Title: CAPZB (F-actin-capping protein subunit beta) in Oryctolagus cuniculus

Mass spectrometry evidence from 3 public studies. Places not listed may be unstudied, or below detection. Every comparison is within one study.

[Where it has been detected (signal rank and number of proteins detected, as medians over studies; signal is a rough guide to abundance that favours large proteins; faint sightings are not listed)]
heart left ventricle  #410 of 4300 (1 study)

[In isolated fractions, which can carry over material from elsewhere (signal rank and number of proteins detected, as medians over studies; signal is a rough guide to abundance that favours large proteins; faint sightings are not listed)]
brain, extracellular vesicles  #130 of 1600 (1 study)

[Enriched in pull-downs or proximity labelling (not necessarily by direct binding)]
anti-DHFR immunoprecipitates from rabbit reticulocyte lysate containing in vitro synthesized DHFR | Oxa1 presequence-DHFR pull-down vs DHFR alone | quantified only in Oxa1-DHFR (n=3)
anti-DHFR immunoprecipitates from rabbit reticulocyte lysate containing in vitro synthesized DHFR | Su9 presequence-DHFR pull-down vs DHFR alone | quantified only in Su9-DHFR (n=3)